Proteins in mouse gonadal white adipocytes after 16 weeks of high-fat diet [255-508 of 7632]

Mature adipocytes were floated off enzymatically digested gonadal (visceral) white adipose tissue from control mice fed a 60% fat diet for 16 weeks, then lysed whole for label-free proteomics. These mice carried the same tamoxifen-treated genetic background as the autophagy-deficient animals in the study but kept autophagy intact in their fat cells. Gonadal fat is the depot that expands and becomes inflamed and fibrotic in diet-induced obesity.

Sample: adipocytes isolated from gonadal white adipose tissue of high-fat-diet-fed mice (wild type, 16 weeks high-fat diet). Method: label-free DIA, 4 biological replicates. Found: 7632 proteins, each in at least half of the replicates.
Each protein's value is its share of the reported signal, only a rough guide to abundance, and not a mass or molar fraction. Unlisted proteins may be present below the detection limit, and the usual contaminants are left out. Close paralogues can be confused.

Symbol,Protein id,Description,Amount (ppm)
Nid1,P10493,Nidogen-1,610
Atp5pb,Q9CQQ7,"ATP synthase peripheral stalk subunit b, mitochondrial",610
Cstb,Q62426,Cystatin-B,610
Mif,P34884,Macrophage migration inhibitory factor,600
Atp5mf,P56135,"ATP synthase F(0) complex subunit f, mitochondrial",600
Ndufab1,Q9CR21,"Acyl carrier protein, mitochondrial",600
Cndp2,Q9D1A2,Cytosolic non-specific dipeptidase,600
Cox6b1,P56391,Cytochrome c oxidase subunit 6B1,600
Atp6v1b2,P62814,"V-type proton ATPase subunit B, brain isoform",600
Me1,P06801,NADP-dependent malic enzyme,600
Calu,O35887,Calumenin,600
Ctsz,Q9WUU7,Cathepsin Z,590
Rpl18,P35980,Large ribosomal subunit protein eL18,590
Rps18,P62270,Small ribosomal subunit protein uS13,590
Map3k19,E9Q3S4,Mitogen-activated protein kinase kinase kinase 19,590
Lamp1,P11438,Lysosome-associated membrane glycoprotein 1,590
Serpinb6,Q60854,Serpin B6,580
Eef1d,P57776,Elongation factor 1-delta,580
Arpc3,Q9JM76,Actin-related protein 2/3 complex subunit 3,580
Gng12,Q9DAS9,Guanine nucleotide-binding protein G(I)/G(S)/G(O) subunit gamma-12,580
Clic1,Q9Z1Q5,Chloride intracellular channel protein 1,580
Lrrc59,Q922Q8,Leucine-rich repeat-containing protein 59,580
Rps3a,P97351,Small ribosomal subunit protein eS1,570
Rpl10,Q6ZWV3,Large ribosomal subunit protein uL16,570
Rpl12,P35979,Large ribosomal subunit protein uL11,570
Vcl,Q64727,Vinculin,570
Rpl22,P67984,Large ribosomal subunit protein eL22,570
Ephx2,P34914,Bifunctional epoxide hydrolase 2,570
Acat1,Q8QZT1,"Acetyl-CoA acetyltransferase, mitochondrial",570
Rps21,Q9CQR2,Small ribosomal subunit protein eS21,570
Atp6v1a,P50516,V-type proton ATPase catalytic subunit A,570
Glul,P15105,Glutamine synthetase,560
Akr1a1,Q9JII6,Aldo-keto reductase family 1 member A1,560
Tgm2,P21981,Protein-glutamine gamma-glutamyltransferase 2,550
Col1a2,Q01149,Collagen alpha-2(I) chain,550
Capza2,P47754,F-actin-capping protein subunit alpha-2,550
Acaa1a,Q921H8,"3-ketoacyl-CoA thiolase A, peroxisomal",540
Atp5f1c,A2AKU9,ATP synthase subunit gamma,540
B2m,P01887,Beta-2-microglobulin,540
Atox1,O08997,Copper transport protein ATOX1,540
Sod2,P09671,"Superoxide dismutase [Mn], mitochondrial",530
Mtpn,P62774,Myotrophin,530
Ehd1,Q9WVK4,EH domain-containing protein 1,530
Hibadh,Q99L13,"3-hydroxyisobutyrate dehydrogenase, mitochondrial",530
Atl3,Q91YH5,Atlastin-3,530
Ppib,P24369,Peptidyl-prolyl cis-trans isomerase B,520
Col6a3,E9PWQ3,Collagen alpha-3(VI) chain,520
Uqcrc2,Q9DB77,"Cytochrome b-c1 complex subunit 2, mitochondrial",520
Rpl11,Q9CXW4,Large ribosomal subunit protein uL5,520
Ywhaq,P68254,14-3-3 protein theta,520
St13,Q99L47,Hsc70-interacting protein,520
Dlst,Q9D2G2,"Dihydrolipoyllysine-residue succinyltransferase component of 2-oxoglutarate dehydrogenase complex, mitochondrial",520
Tpt1,P63028,Translationally-controlled tumor protein,520
Ndufa4,Q62425,Cytochrome c oxidase subunit NDUFA4,520
Rab7a,P51150,Ras-related protein Rab-7a,510
Echs1,Q8BH95,"Enoyl-CoA hydratase, mitochondrial",510
Gna13,P27601,Guanine nucleotide-binding protein subunit alpha-13,510
Cox7c,P17665,"Cytochrome c oxidase subunit 7C, mitochondrial",500
Iqgap1,Q9JKF1,Ras GTPase-activating-like protein IQGAP1,500
Rps5,P97461,Small ribosomal subunit protein uS7,500
Uba1,Q02053,Ubiquitin-like modifier-activating enzyme 1,500
Prps1,Q9D7G0,Ribose-phosphate pyrophosphokinase 1,500
Rab10,P61027,Ras-related protein Rab-10,500
Ech1,O35459,"Delta(3,5)-Delta(2,4)-dienoyl-CoA isomerase, mitochondrial",500
Arpc1b,Q9WV32,Actin-related protein 2/3 complex subunit 1B,500
Abcb6,Q9DC29,ATP-binding cassette sub-family B member 6,500
Hebp1,Q9R257,Heme-binding protein 1,500
Mtarc2,Q922Q1,Mitochondrial amidoxime reducing component 2,490
Cd44,P15379,CD44 antigen,490
Pdha1,P35486,"Pyruvate dehydrogenase E1 component subunit alpha, somatic form, mitochondrial",490
Rpl3,P27659,Large ribosomal subunit protein uL3,490
Idh2,P54071,"Isocitrate dehydrogenase [NADP], mitochondrial",490
Tuba1a,P68369,Tubulin alpha-1A chain,490
Rps28,P62858,Small ribosomal subunit protein eS28,490
H1-0,P10922,Histone H1.0,480
Tufm,Q8BFR5,"Elongation factor Tu, mitochondrial",480
Epb41l2,O70318,Band 4.1-like protein 2,480
Cap1,P40124,Adenylyl cyclase-associated protein 1,480
Uap1l1,Q3TW96,UDP-N-acetylhexosamine pyrophosphorylase-like protein 1,480
Tpm1,P58771,Tropomyosin alpha-1 chain,480
Slc27a1,Q60714,Long-chain fatty acid transport protein 1,480
Arf5,P84084,ADP-ribosylation factor 5,480
Ces2g,E9PV38,Carboxylic ester hydrolase,480
Esd,Q9R0P3,S-formylglutathione hydrolase,480
Ywhae,P62259,14-3-3 protein epsilon,480
Lamb2,Q61292,Laminin subunit beta-2,470
Rps9,Q6ZWN5,Small ribosomal subunit protein uS4,470
Cyc1,Q9D0M3,"Cytochrome c1, heme protein, mitochondrial",470
Chpt1,Q8C025,Cholinephosphotransferase 1,470
Rpl19,P84099,Large ribosomal subunit protein eL19,470
Pcbp1,P60335,Poly(rC)-binding protein 1,470
Hnrnpd,Q60668,Heterogeneous nuclear ribonucleoprotein D0,470
Pebp1,P70296,Phosphatidylethanolamine-binding protein 1,470
Tmed9,Q99KF1,Transmembrane emp24 domain-containing protein 9,470
Atp1b3,P97370,Sodium/potassium-transporting ATPase subunit beta-3,460
Ak3,Q9WTP7,"GTP:AMP phosphotransferase AK3, mitochondrial",460
Tap1,P21958,Antigen peptide transporter 1,460
Pdia6,F7DBQ0,,460
Bsg,P18572,Basigin,460
Vapa,Q9WV55,Vesicle-associated membrane protein-associated protein A,460
Rpl27,P61358,Large ribosomal subunit protein eL27,460
Pgrmc1,O55022,Membrane-associated progesterone receptor component 1,460
Gpi,P06745,Glucose-6-phosphate isomerase,450
Atp5pf,P97450,"ATP synthase peripheral stalk subunit F6, mitochondrial",450
Rps2,P25444,Small ribosomal subunit protein uS5,450
Rpl10a,P53026,Large ribosomal subunit protein uL1,450
Rab11b,P46638,Ras-related protein Rab-11B,450
Rpl26,P61255,Large ribosomal subunit protein uL24,450
Rps6,P62754,Small ribosomal subunit protein eS6,450
Tmem205,Q91XE8,Transmembrane protein 205,450
Hnrnpu,Q8VEK3,Heterogeneous nuclear ribonucleoprotein U,450
Hint1,P70349,Adenosine 5'-monophosphoramidase HINT1,450
Nsdhl,Q9R1J0,"Sterol-4-alpha-carboxylate 3-dehydrogenase, decarboxylating",440
Arf4,P61750,ADP-ribosylation factor 4,440
Vwa5a,Q99KC8,von Willebrand factor A domain-containing protein 5A,440
Sptbn1,Q62261,"Spectrin beta chain, non-erythrocytic 1",440
Ran,P62827,GTP-binding nuclear protein Ran,440
Eif4a1,P60843,Eukaryotic initiation factor 4A-I,440
Stom,P54116,Stomatin,440
Cd81,P35762,CD81 antigen,430
Lamp2,P17047,Lysosome-associated membrane glycoprotein 2,430
Tmem43,Q9DBS1,Transmembrane protein 43,430
Tbc1d8b,A3KGB4,TBC1 domain family member 8B,430
Sucla2,Q9Z2I9,"Succinate--CoA ligase [ADP-forming] subunit beta, mitochondrial",430
Sdha,Q8K2B3,"Succinate dehydrogenase [ubiquinone] flavoprotein subunit, mitochondrial",430
Tpp1,O89023,Tripeptidyl-peptidase 1,430
Sptan1,P16546,"Spectrin alpha chain, non-erythrocytic 1",430
Uqcrfs1,Q9CR68,"Cytochrome b-c1 complex subunit Rieske, mitochondrial",430
Cox7a2,P48771,"Cytochrome c oxidase subunit 7A2, mitochondrial",430
Clta,O08585,Clathrin light chain A,430
Gstz1,Q9WVL0,Maleylacetoacetate isomerase,420
Actn1,Q7TPR4,Alpha-actinin-1,420
Slc3a2,P10852,Amino acid transporter heavy chain SLC3A2,420
Rps4x,P62702,Small ribosomal subunit protein eS4,420
Lamc1,P02468,Laminin subunit gamma-1,420
Rab5c,P35278,Ras-related protein Rab-5C,420
Prdx2,Q61171,Peroxiredoxin-2,410
Arl6ip5,Q8R5J9,PRA1 family protein 3,410
Anxa7,Q07076,Annexin A7,410
Sec61b,Q9CQS8,Protein transport protein Sec61 subunit beta,410
Ube2n,P61089,Ubiquitin-conjugating enzyme E2 N,410
Wdr1,O88342,WD repeat-containing protein 1,410
Uqcrb,Q9D855,Cytochrome b-c1 complex subunit 7,410
Capn2,O08529,Calpain-2 catalytic subunit,410
Arpc2,Q9CVB6,Actin-related protein 2/3 complex subunit 2,410
Fth1,P09528,Ferritin heavy chain,410
Rpl17,Q9CPR4,Large ribosomal subunit protein uL22,400
Rps19,Q9CZX8,Small ribosomal subunit protein eS19,400
Hmgb1,P63158,High mobility group protein B1,400
Capns1,O88456,Calpain small subunit 1,400
Pdia4,P08003,Protein disulfide-isomerase A4,400
Rps20,P60867,Small ribosomal subunit protein uS10,400
Hnrnpab,Q99020,Heterogeneous nuclear ribonucleoprotein A/B,400
Ephx1,Q9D379,Epoxide hydrolase 1,400
Sh3bgrl,Q9JJU8,Adapter Sh3bgrl,400
Rpl28,P41105,Large ribosomal subunit protein eL28,400
Sdhb,Q9CQA3,"Succinate dehydrogenase [ubiquinone] iron-sulfur subunit, mitochondrial",400
Dld,O08749,"Dihydrolipoyl dehydrogenase, mitochondrial",390
Rps12,P63323,Small ribosomal subunit protein eS12,390
Maoa,Q64133,Amine oxidase [flavin-containing] A,390
Rpl15,Q9CZM2,Large ribosomal subunit protein eL15,390
Ppp1r13b,Q62415,Apoptosis-stimulating of p53 protein 1,390
Rps26,P62855,Small ribosomal subunit protein eS26,390
Anp32a,O35381,Acidic leucine-rich nuclear phosphoprotein 32 family member A,390
Lamb1,P02469,Laminin subunit beta-1,390
Akr1b8,P45377,Aldose reductase-related protein 2,390
Apoc1,P34928,Apolipoprotein C-I,390
Echdc1,Q9D9V3,Ethylmalonyl-CoA decarboxylase,380
Anxa3,O35639,Annexin A3,380
Blvrb,Q923D2,Flavin reductase (NADPH),380
Rab14,Q91V41,Ras-related protein Rab-14,380
Atp5if1,O35143,"ATPase inhibitor, mitochondrial",380
Rps15a,P62245,Small ribosomal subunit protein uS8,380
Rack1,P68040,Small ribosomal subunit protein RACK1,380
Rps8,P62242,Small ribosomal subunit protein eS8,380
Cpt2,P52825,"Carnitine O-palmitoyltransferase 2, mitochondrial",380
Atp1a1,Q8VDN2,Sodium/potassium-transporting ATPase subunit alpha-1,380
Dstn,Q9R0P5,Destrin,380
Atp6v1e1,P50518,V-type proton ATPase subunit E 1,380
Ehd4,Q9EQP2,EH domain-containing protein 4,380
Uqcrq,Q9CQ69,Cytochrome b-c1 complex subunit 8,380
Mpdu1,Q9R0Q9,Mannose-P-dolichol utilization defect 1 protein,380
Slc25a10,Q9QZD8,Mitochondrial dicarboxylate carrier,380
Ndufs3,Q9DCT2,"NADH dehydrogenase [ubiquinone] iron-sulfur protein 3, mitochondrial",380
Adh1,P00329,Alcohol dehydrogenase 1,380
Trarg1,Q8C838,Trafficking regulator of GLUT4 1,370
Tf,Q921I1,Serotransferrin,370
Gstp1,P19157,Glutathione S-transferase P 1,370
Rpl7,P14148,Large ribosomal subunit protein uL30,370
Hsp90aa1,P07901,Heat shock protein HSP 90-alpha,370
Cd99,Q8VCN6,CD99 antigen,370
Ugt1a7,Q6ZQM8,UDP-glucuronosyltransferase 1A7,370
Tubb2a,Q7TMM9,Tubulin beta-2A chain,370
Rpl7a,P12970,Large ribosomal subunit protein eL8,370
Rps17,P63276,Small ribosomal subunit protein eS17,360
Ngly1,Q9JI78,Peptide-N(4)-(N-acetyl-beta-glucosaminyl)asparagine amidase,360
Phb1,P67778,Prohibitin 1,360
Nptn,P97300,Neuroplastin,360
Lman2,Q9DBH5,Vesicular integral-membrane protein VIP36,360
Ctss,O70370,Cathepsin S,360
Rras,P10833,Ras-related protein R-Ras,360
Nup85,Q8R480,Nuclear pore complex protein Nup85,360
Lipa,Q9Z0M5,Lysosomal acid lipase/cholesteryl ester hydrolase,360
Rps13,P62301,Small ribosomal subunit protein uS15,360
Vamp3,P63024,Vesicle-associated membrane protein 3,350
Itga7,Q61738,Integrin alpha-7,350
Slc22a3,Q9WTW5,Solute carrier family 22 member 3,350
Idh3b,Q91VA7,"Isocitrate dehydrogenase [NAD] subunit, mitochondrial",350
Coro1a,O89053,Coronin-1A,350
Gsto1,O09131,Glutathione S-transferase omega-1,350
Npm1,Q61937,Nucleophosmin,350
Plin2,P43883,Perilipin-2,350
Rpn1,Q91YQ5,Dolichyl-diphosphooligosaccharide--protein glycosyltransferase subunit 1,350
Adipoq,Q60994,Adiponectin,350
Efhd2,Q9D8Y0,EF-hand domain-containing protein D2,350
Acox1,Q9R0H0,Peroxisomal acyl-coenzyme A oxidase 1,350
Skp1,Q9WTX5,S-phase kinase-associated protein 1,350
Ddx5,Q61656,Probable ATP-dependent RNA helicase DDX5,350
Anxa11,P97384,Annexin A11,350
Ostf1,Q62422,Osteoclast-stimulating factor 1,350
Pdhb,Q9D051,"Pyruvate dehydrogenase E1 component subunit beta, mitochondrial",340
Cmpk1,Q9DBP5,UMP-CMP kinase,340
Eef1g,Q9D8N0,Elongation factor 1-gamma,340
Coro1c,Q9WUM4,Coronin-1C,340
Sumo2,P61957,Small ubiquitin-related modifier 2,340
Hprt1,P00493,Hypoxanthine-guanine phosphoribosyltransferase,340
Asph,Q8BSY0,Aspartyl/asparaginyl beta-hydroxylase,340
Ldah,Q8BVA5,Lipid droplet-associated hydrolase,340
Ppt1,O88531,Palmitoyl-protein thioesterase 1,340
Ralb,Q9JIW9,Ras-related protein Ral-B,340
Rap1a,P62835,Ras-related protein Rap-1A,340
Ca5b,Q9QZA0,"Carbonic anhydrase 5B, mitochondrial",340
Gnas,P63094,Guanine nucleotide-binding protein G(s) subunit alpha isoforms short,330
Dnah7b,A0A087WPC9,"Dynein, axonemal, heavy chain 7B",330
Capza1,P47753,F-actin-capping protein subunit alpha-1,330
Ahcyl2,Q68FL4,Putative adenosylhomocysteinase 3,330
Sirt5,Q8K2C6,"NAD-dependent protein deacylase sirtuin-5, mitochondrial",330
Rpl35,Q6ZWV7,Large ribosomal subunit protein uL29,330
Tmem120a,Q8C1E7,Transmembrane protein 120A,330
Ctsa,P16675,Lysosomal protective protein,330
Phb2,O35129,Prohibitin-2,330
Lman1,Q9D0F3,Protein ERGIC-53,330
Fh,P97807,"Fumarate hydratase, mitochondrial",330
Vps26a,P40336,Vacuolar protein sorting-associated protein 26A,330
Mpc2,Q9D023,Mitochondrial pyruvate carrier 2,330
Gna11,P21278,Guanine nucleotide-binding protein subunit alpha-11,330
Psma7,Q9Z2U0,Proteasome subunit alpha type-7,330
Park7,Q99LX0,Parkinson disease protein 7 homolog,330
Arl8b,Q9CQW2,ADP-ribosylation factor-like protein 8B,330
Nap1l1,P28656,Nucleosome assembly protein 1-like 1,330
Suclg1,Q9WUM5,"Succinate--CoA ligase [ADP/GDP-forming] subunit alpha, mitochondrial",330
Pgrmc2,Q80UU9,Membrane-associated progesterone receptor component 2,330
Rpl32,P62911,Large ribosomal subunit protein eL32,320
Rsu1,Q01730,Ras suppressor protein 1,320